Fnbp1l Formin-binding protein 1-like, Rattus norvegicus [Q2HWF0]

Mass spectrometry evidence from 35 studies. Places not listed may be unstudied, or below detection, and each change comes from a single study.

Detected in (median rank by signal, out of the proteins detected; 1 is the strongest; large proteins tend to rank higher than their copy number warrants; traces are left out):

• INS-1 cells | #1000 of 5000 (1 study)
• lateral septum | #990 of 3800 (1 study)
• heart primordium | #1400 of 7200 (1 study)
• cortical neurons | #1200 of 4700 (1 study)
• glomerulus | #1700 of 6200 (1 study)
• neurointermediate lobe of pituitary | #1800 of 7400 (2 studies, 1500 to 2200)
• INS-1 832/13 cells | #1500 of 3200 (1 study)
• medial prefrontal cortex | #1700 of 4500 (1 study)
• PC12 cells | #1200 of 1900 (1 study)
• brain | #2200 of 5700 (2 studies, 1600 to 2800)
• primitive heart tube | #2500 of 7100 (1 study)
• lung | #2100 of 5100 (3 studies, 1700 to 2600)
• hippocampus | #2700 of 8000 (3 studies, 1400 to 3100)
• kidney | #2700 of 7600 (2 studies, 2500 to 3000)
• submandibular gland | #2400 of 4700 (1 study)
• kidney tubules | #2800 of 5900 (1 study)
• nucleus accumbens | #2900 of 5900 (2 studies, 2300 to 3500)
• medial amygdala | #2700 of 4500 (1 study)
• prostate | #2600 of 3900 (1 study)
• cultured neuronal cells | #3300 of 6300 (1 study)
• frontal cortex | #3200 of 5800 (2 studies, 2700 to 3700)
• heart | #4000 of 6500 (2 studies, 3900 to 4000)
• INS-1E cells | #5300 of 10000 (1 study)
• spinal cord | #4400 of 6600 (3 studies, 2300 to 4500)

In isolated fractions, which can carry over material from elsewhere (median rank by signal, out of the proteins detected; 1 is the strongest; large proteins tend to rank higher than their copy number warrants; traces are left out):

• brain, synaptic vesicles | #820 of 3200 (1 study)

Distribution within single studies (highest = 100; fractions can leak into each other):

• fractions of INS-1E cells: cytoplasm 100, whole 33, nucleus 21, membranes 15

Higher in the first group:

• NHE6 knockout vs wild type — hippocampus of 8.5-month-old male rats — 1.3-fold (n=7)
• Tbx18 transduction vs GFP transduction — neonatal rat ventricular myocytes in culture — 1.4-fold (n=5)

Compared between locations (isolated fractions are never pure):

• synaptic vesicle fraction vs synaptosome fraction — Rattus norvegicus brain — 5.6-fold higher (n=3)
• cytoplasm vs total lysate — Rattus norvegicus INS-1E cells — 2.2-fold higher (n=3)
• membrane fraction vs total lysate — Rattus norvegicus INS-1E cells — 2.6-fold lower (n=3)
• tubules vs glomeruli, after ex vivo perifusion — Rattus norvegicus — 2.6-fold lower (n=3)
• lung vs kidney — Rattus norvegicus — 2.2-fold higher (n=4)

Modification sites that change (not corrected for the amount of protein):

• S488 phosphorylation (Q2HWF0): myocardial hypertrophy and fibrosis model vs control — rat cardiac cells in an in vitro model of myocardial hypertrophy and fibrosis — 3.4-fold higher (n=3)